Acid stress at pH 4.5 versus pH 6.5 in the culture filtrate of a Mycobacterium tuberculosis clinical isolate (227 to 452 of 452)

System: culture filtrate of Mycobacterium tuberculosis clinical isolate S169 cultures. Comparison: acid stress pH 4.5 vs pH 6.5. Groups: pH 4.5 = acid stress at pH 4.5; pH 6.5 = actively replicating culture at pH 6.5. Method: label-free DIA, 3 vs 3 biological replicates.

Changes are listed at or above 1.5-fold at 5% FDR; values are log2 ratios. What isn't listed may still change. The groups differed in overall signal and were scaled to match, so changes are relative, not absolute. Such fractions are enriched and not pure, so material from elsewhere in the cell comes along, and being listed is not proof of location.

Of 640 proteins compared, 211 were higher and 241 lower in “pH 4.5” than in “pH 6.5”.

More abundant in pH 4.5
  nrdB, R2-like ligand binding oxidase [P9WH69]  +1.5
  htrA1, Probable serine protease HtrA1 [O06291]  +1.4
  pcd, aldehyde dehydrogenase (NAD(+)) [L7N650]  +1.4
  subI, Probable sulfate-binding lipoprotein SubI [P71744]  +1.4
  lppM, Protein LppM [O53505]  +1.4
  lprG, Lipoarabinomannan carrier protein LprG [P9WK45]  +1.4
  thrC, Threonine synthase [P9WG59]  +1.4
  adk, Adenylate kinase [P9WKF5]  +1.4
  Rv0526, Possible thioredoxin protein (Thiol-disulfide interchange protein) [O06392]  +1.4
  Rv1288, Esterase Rv1288 [P9WM39]  +1.4
  Rv0813c, Peroxynitrite isomerase 2 [P9WFG9]  +1.3
  mpt64, Immunogenic protein MPT64 [P9WIN9]  +1.3
  Rv1100, Conserved protein [O53448]  +1.3
  dyp, Dye-decolorizing peroxidase [I6Y4U9]  +1.3
  ssb, Single-stranded DNA-binding protein [P9WGD5]  +1.3
  Rv0120c, Elongation factor G-like protein [P9WNM9]  +1.3
  mycP1, Mycosin-1 [O05461]  +1.3
  aroQ, 3-dehydroquinate dehydratase [P9WPX7]  +1.3
  lsr2, Nucleoid-associated protein Lsr2 [P9WIP7]  +1.3
  lpqO, Probable conserved lipoprotein LpqO [I6X9E2]  +1.3
  hisG, ATP phosphoribosyltransferase [P9WMN1]  +1.3
  TB22.2, Esterase Rv3036c [I6YF08]  +1.3
  mbcA, Mycobacterial cidal antitoxin MbcA [P9WLP7]  +1.3
  Rv0331, Possible dehydrogenase/reductase [O07255]  +1.3
  arfA, Peptidoglycan-binding protein ArfA [P9WIU5]  +1.3
  Rv0546c, Conserved protein [O06412]  +1.2
  purQ, Phosphoribosylformylglycinamidine synthase subunit PurQ [P9WHL5]  +1.2
  mtcA2, Carbonic anhydrase 2 [P9WPJ9]  +1.2
  ruvA, Holliday junction branch migration complex subunit RuvA [P9WGW3]  +1.2
  Rv2799, Probable membrane protein [I6XFB7]  +1.2
  mtcA1, Beta-carbonic anhydrase 1 [P9WPJ7]  +1.2
  mmpR5, HTH-type transcriptional regulator MmpR5 [I6Y8F7]  +1.2
  Rv0148, Putative short-chain type dehydrogenase/reductase Rv0148 [P96825]  +1.2
  mviN, Probable peptidoglycan biosynthesis protein MviN [P9WJK3]  +1.2
  Rv1748, Uncharacterized protein [P72005]  +1.2
  ppiB, Probable peptidyl-prolyl cis-trans isomerase B [P9WHW1]  +1.2
  Rv2622, Possible methyltransferase (Methylase) [I6XES4]  +1.2
  amiC, Putative amidase AmiC [P9WQ95]  +1.2
  mpt63, Immunogenic protein MPT63 [P9WIP1]  +1.2
  fbpA, Diacylglycerol acyltransferase/mycolyltransferase Ag85A [P9WQP3]  +1.2
  argJ, Arginine biosynthesis bifunctional protein ArgJ [P9WPZ3]  +1.2
  Rv2175c, DNA-binding protein Rv2175c [O53509]  +1.2
  tal, Transaldolase [P9WG33]  +1.1
  vapC51, Ribonuclease VapC51 [L0T5V6]  +1.1
  pknB, Serine/threonine-protein kinase PknB [P9WI81]  +1.1
  Rv3716c, Nucleoid-associated protein Rv3716c [P9WNR9]  +1.1
  Rv2844, Conserved alanine rich protein [I6Y1V1]  +1.1
  Rv3329, Probable aminotransferase Rv3329 [O53379]  +1.1
  tatA, Sec-independent protein translocase protein TatA [P9WGA1]  +1.1
  mpt53, Soluble secreted antigen MPT53 [P9WG65]  +1.1
  acpM, Meromycolate extension acyl carrier protein [P9WQF3]  +1.0
  Rv1558, F420H(2)-dependent quinone reductase Rv1558 [P9WP11]  +1.0
  trxB1, Thioredoxin [L7N664]  +1.0
  msl3, Mycolipanoate synthase [A0A089QRB9]  +1.0
  Rv0968, Uncharacterized protein Rv0968 [P9WKL9]  +1.0
  grcC1, Nonaprenyl diphosphate synthase [O06428]  +1.0
  enc, Type 1 encapsulin shell protein [I6WZG6]  +1.0
  Rv3572, Secreted protein [I6X7P2]  +1.0
  infA, Translation initiation factor IF-1 [P9WKK3]  +1.0
  Rv3196A, Uncharacterized protein [L7N668]  +1.0
  Rv0787, Metallo-beta-lactamase superfamily protein,putative [P71840]  +0.9
  celA1, Glucanase [Q79G13]  +0.9
  ask, Aspartokinase [P9WPX3]  +0.9
  glnA1, Glutamine synthetase [P9WN39]  +0.9
  lppW, Putative lipoprotein LppW [P9WK67]  +0.9
  rpsG, Small ribosomal subunit protein uS7 [P9WH29]  +0.9
  Rv1006, Secreted protein [O05592]  +0.9
  Rv3747, Conserved protein [O69714]  +0.9
  Rv1566c [O06624]  +0.9
  Rv1531, Conserved protein [O53905]  +0.9
  cut7, Carboxylesterase Culp1 [P9WP43]  +0.9
  glnH, Probable glutamine-binding lipoprotein GlnH (GLNBP) [P96257]  +0.9
  echA16, Probable enoyl-CoA hydratase EchA16 (Enoyl hydrase) (Unsaturated acyl-CoA hydratase) (Crotonase) [I6YEH6]  +0.9
  lysA, Diaminopimelate decarboxylase [P9WIU7]  +0.8
  lpqH, Lipoprotein LpqH [P9WK61]  +0.8
  manA, mannose-6-phosphate isomerase [O05898]  +0.8
  tpx, Thiol peroxidase [P9WG35]  +0.8
  pknD, Serine/threonine-protein kinase PknD [P9WI79]  +0.8
  Rv3587c, Probable conserved membrane protein [O53572]  +0.8
  Rv1324, Uncharacterized protein Rv1324 [P9WG61]  +0.8
  proX, Possible osmoprotectant (Glycine betaine/carnitine/choline/L-proline) binding lipoprotein ProX [O69725]  +0.8
  secBL, SecB-like chaperone Rv1957 [P95257]  +0.7
  fhaA, FHA domain-containing protein FhaA [P71590]  +0.7
  lpqE, Putative lipoprotein LpqE [P9WK63]  +0.7
  sodC, Superoxide dismutase [Cu-Zn] [P9WGE9]  +0.7
  esxB, ESAT-6-like protein EsxB [P9WNK5]  +0.7
  Rv2680, Conserved protein [O86317]  +0.7
  Rv3207c, Conserved protein [O05859]  +0.7
  khpA, RNA-binding protein KhpA [P9WFM7]  +0.7
  Rv1097c, Probable membrane glycine and proline rich protein [O53445]  +0.7
  Rv0518, GDSL lipase Rv0518 [O33363]  +0.7
  trpA, Tryptophan synthase alpha chain [P9WFY1]  +0.7
  ephB, Epoxide hydrolase B [I6YC03]  +0.7
  dacB1, D-alanyl-D-alanine carboxypeptidase DacB1 [O53380]  +0.7
  cmaA1, Cyclopropane mycolic acid synthase 1 [P9WPB7]  +0.7
  prrA, Transcriptional regulatory protein PrrA [P9WGM1]  +0.7
  frr, Ribosome-recycling factor [P9WGY1]  +0.7
  mpt83, Cell surface glycolipoprotein MPT83 [P9WNF3]  +0.7
  mpt70, Immunogenic protein MPT70 [P9WNF5]  +0.7
  hadB, (3R)-hydroxyacyl-ACP dehydratase subunit HadB [I6WYY7]  +0.7
  cspA, Probable cold shock protein A [P9WP75]  +0.7
  fbpC, Diacylglycerol acyltransferase/mycolyltransferase Ag85C [P9WQN9]  +0.7
  rpiB, Ribose-5-phosphate isomerase B [P9WKD7]  +0.6
  Rv0250c, Uncharacterized protein Rv0250c [O53672]  +0.6
  Rv0999, DUF5642 domain-containing protein [O05582]  +0.6
  regX3, Sensory transduction protein RegX3 [P9WGL9]  +0.6
  Rv3722c, Aspartate aminotransferase [O69689]  +0.6
  gnd2, Probable 6-phosphogluconate dehydrogenase,decarboxylating Gnd2 [O06574]  +0.6
  pgi, Glucose-6-phosphate isomerase [P9WN69]  +0.6
  dacB2, D-alanyl-D-alanine carboxypeptidase DacB2 [I6Y204]  +0.6
  rskA, Anti-sigma-K factor RskA [P9WGX5]  +0.6
  Rv0394c, Possible secreted protein [P95202]  +0.6
  lpqY, Trehalose-binding lipoprotein LpqY [P9WGU9]  +0.6

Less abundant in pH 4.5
  PE31, PE family protein PE31 [I6YG87]  -1.7
  PE15, PE family immunomodulator PE15 [P9WIH1]  -1.7
  PE12, PE family protein PE12 [L7N693]  -1.7
  fadB, Probable fatty oxidation protein FadB [O53872]  -1.7
  espF, ESX-1 secretion-associated protein EspF [P9WJD1]  -1.7
  icd-2, Isocitrate dehydrogenase [NADP] 2 [O53611]  -1.7
  Rv0731c, Putative S-adenosyl-L-methionine-dependent methyltransferase Rv0731c [P9WFI5]  -1.7
  fadD2, Long-chain-fatty-acid--CoA ligase FadD13 [P95227]  -1.7
  kasA, 3-oxoacyl-[acyl-carrier-protein] synthase 1 [P9WQD9]  -1.7
  espG5, ESX-5 secretion-associated protein EspG5 [O53943]  -1.7
  Rv1144, Uncharacterized oxidoreductase Rv1144 [P9WGQ7]  -1.6
  mkl, Probable ribonucleotide transport ATP-binding protein mkl [P9WQL5]  -1.6
  ilvX, Putative acetolactate synthase large subunit IlvX [O53554]  -1.6
  Rv1856c, Putative oxidoreductase Rv1856c [P9WGQ1]  -1.6
  glgP, Glycogen phosphorylase [P9WMW1]  -1.6
  cbs, Probable cystathionine beta-synthase Rv1077 [P9WP51]  -1.6
  rpfC, Resuscitation-promoting factor RpfC [O07747]  -1.6
  Rv3920c, Conserved protein similar to jag protein [O53598]  -1.5
  moxR2, Probable methanol dehydrogenase transcriptional regulatory protein MoxR2 [I6YGX9]  -1.5
  Rv2971, Aldo-keto reductase Rv2971 [P9WQA5]  -1.5
  PPE52, PPE family protein PPE52 [I6X6H8]  -1.5
  Rv0309, Possible conserved exported protein [O07236]  -1.5
  pepN, Aminopeptidase N [L7N655]  -1.5
  chdC, Coproheme decarboxylase [P9WL45]  -1.5
  atpFH, ATP synthase subunit b-delta [P9WPV3]  -1.4
  espA, ESX-1 secretion-associated protein EspA [P9WJE1]  -1.4
  Rv0822c, Conserved protein [I6WZI4]  -1.4
  Rv3237c, Conserved protein [O05882]  -1.4
  moxR1, Chaperone MoxR1 [Q79FN7]  -1.4
  pckG, Phosphoenolpyruvate carboxykinase [GTP] [P9WIH3]  -1.4
  ispD, 2-C-methyl-D-erythritol 4-phosphate cytidylyltransferase [P9WKG9]  -1.4
  rpsD, Small ribosomal subunit protein uS4 [P9WH35]  -1.4
  Rv2140c, UPF0098 protein Rv2140c [P9WFN1]  -1.4
  Rv0569, Uncharacterized protein Rv0569 [P9WM83]  -1.3
  gabT, 4-aminobutyrate aminotransferase [P9WQ79]  -1.3
  Rv2240c, Uncharacterized protein Rv2240c [P9WLG7]  -1.3
  cysA1, Putative thiosulfate sulfurtransferase [P9WHF9]  -1.3
  ppiA, Peptidyl-prolyl cis-trans isomerase A [P9WHW3]  -1.3
  Rv1869c, Probable reductase [P95146]  -1.3
  manB, Mannose-1-phosphate guanylyltransferase [L7N6A5]  -1.3
  phoP, Possible two component system response transcriptional positive regulator PhoP [P71814]  -1.3
  pntAa, NAD(P) transhydrogenase subunit alpha part 1 [P96832]  -1.2
  PE_PGRS24, Uncharacterized PE-PGRS family protein PE_PGRS24 [P9WIF7]  -1.2
  atsG, Probable sulfatase [Q6MX51]  -1.2
  etfA, Electron transfer flavoprotein subunit alpha [P9WNG9]  -1.2
  dapE2, Conserved protein [L7N684]  -1.2
  fadB2, 3-hydroxybutyryl-CoA dehydrogenase [P9WNP7]  -1.2
  mmsA, methylmalonate-semialdehyde dehydrogenase (CoA acylating) [O53816]  -1.2
  PPE20, Uncharacterized PPE family protein PPE20 [P9WI23]  -1.2
  ripB, Peptidoglycan endopeptidase RipB [P9WHU5]  -1.1
  fadD13, Long-chain-fatty-acid--CoA ligase FadD13 [P9WQ37]  -1.1
  Rv1829, Uncharacterized protein Rv1829 [P9WLR5]  -1.1
  etfB, Electron transfer flavoprotein subunit beta [P9WNG7]  -1.1
  Rv0786c, Protein Rv0786c [P71839]  -1.1
  gatB, Aspartyl/glutamyl-tRNA(Asn/Gln) amidotransferase subunit B [P9WN61]  -1.1
  ilvD, Dihydroxy-acid dehydratase [P9WKJ5]  -1.1
  hspX, Alpha-crystallin [P9WMK1]  -1.1
  Rv2159c, Alkyl hydroperoxide reductase Rv2159c [O06218]  -1.1
  kdc, Alpha-keto-acid decarboxylase [P9WG37]  -1.1
  clpB, Chaperone protein ClpB [P9WPD1]  -1.1
  Rv2314c, Conserved protein [P71898]  -1.1
  cut2, Probable carboxylesterase Culp2 [P9WP41]  -1.1
  PPE18, PPE family protein PPE18 [L7N675]  -1.1
  hsaE, Probable hydratase [I6XHH5]  -1.0
  Rv0730, GCN5-related N-acetyltransferase [I6XW38]  -1.0
  Rv2298, Uncharacterized oxidoreductase Rv2298 [P9WQA7]  -1.0
  Rv1498A, Conserved protein [I6XY36]  -1.0
  Rv0036c, Uncharacterized protein Rv0036c [P9WM91]  -1.0
  nusG, Transcription termination/antitermination protein NusG [P9WIU9]  -1.0
  pgl, 6-phosphogluconolactonase [P9WQP5]  -1.0
  ripA, Peptidoglycan endopeptidase RipA [O53168]  -1.0
  gpmA, 2,3-bisphosphoglycerate-dependent phosphoglycerate mutase [P9WIC9]  -1.0
  lpdA, NAD(P)H dehydrogenase (quinone) [P9WHH7]  -1.0
  nuoE, NADH-quinone oxidoreductase subunit E [P9WIV5]  -0.9
  cysM, O-phosphoserine sulfhydrylase [P9WP53]  -0.9
  Rv3718c, Conserved protein [I6XI16]  -0.9
  espD, ESX-1 secretion-associated protein EspD [P9WJD5]  -0.9
  asd, Aspartate-semialdehyde dehydrogenase [P9WNX5]  -0.9
  accA3, Biotin-dependent acyl-coenzyme A carboxylase alpha3 subunit [P96890]  -0.9
  Rv2683, Conserved protein [I6X540]  -0.9
  vapB36, Putative antitoxin VapB36 [P9WJ29]  -0.9
  metZ, O-succinylhomoserine sulfhydrylase [P9WGB5]  -0.9
  cdh, Probable CDP-diacylglycerol pyrophosphatase [P9WPG9]  -0.8
  citE, Citrate lyase subunit beta-like protein [P9WPE1]  -0.8
  ahpE, Alkyl hydroperoxide reductase E [P9WIE3]  -0.8
  Rv3267, Conserved protein (CPSA-related protein) [P96872]  -0.8
  Rv3369, Conserved protein [O50398]  -0.8
  PPE33, Uncharacterized PPE family protein PPE33 [P9WI03]  -0.8
  Rv0063, Possible oxidoreductase [O53608]  -0.8
  Rv3231c, Conserved protein [O05876]  -0.8
  rplI, Large ribosomal subunit protein bL9 [P9WH79]  -0.8
  Rv2327, Conserved protein [P71885]  -0.8
  Rv3548c, Probable short-chain type dehydrogenase/reductase [P71853]  -0.8
  mdh, Malate dehydrogenase [P9WK13]  -0.8
  gatA, Glutamyl-tRNA(Gln) amidotransferase subunit A [P9WQA1]  -0.8
  pdxH, Pyridoxine 5'-phosphate oxidase [P9WIJ1]  -0.7
  PE_PGRS38, PE-PGRS family protein PE_PGRS38 [L7N6A1]  -0.7
  TB9.4, Conserved protein TB9.4 [Q6MWZ8]  -0.7
  pgmA, Probable phosphoglucomutase PgmA (Glucose phosphomutase) (PGM) [I6Y2G3]  -0.7
  PPE32, PPE family protein PPE32 [P9WI05]  -0.7
  Rv2993c, Protein Rv2993c [I6Y276]  -0.7
  secE2, Calcium dodecin [Q6MX43]  -0.7
  Rv0680c, Probable conserved transmembrane protein [I6Y4F1]  -0.7
  aceAb, Putative isocitrate lyase subunit B [O07717]  -0.7
  Rv0455c, Conserved protein [O53740]  -0.7
  groEL2, Chaperonin GroEL 2 [P9WPE7]  -0.6
  echA21, Possible enoyl-CoA hydratase EchA21 (Enoyl hydrase) (Unsaturated acyl-CoA hydratase) (Crotonase) [P75019]  -0.6
  ephG, Epoxide hydrolase EphG [O33283]  -0.6
  Rv3075c, Conserved protein [I6YF40]  -0.6
  fadD28, Long-chain-fatty-acid--AMP ligase FadD28 [P9WQ59]  -0.6
  ponA2 [I6YGX2]  -0.6
  fadE23, Probable acyl-CoA dehydrogenase FadE23 [P95186]  -0.6
  aroA, 3-phosphoshikimate 1-carboxyvinyltransferase [P9WPY5]  -0.6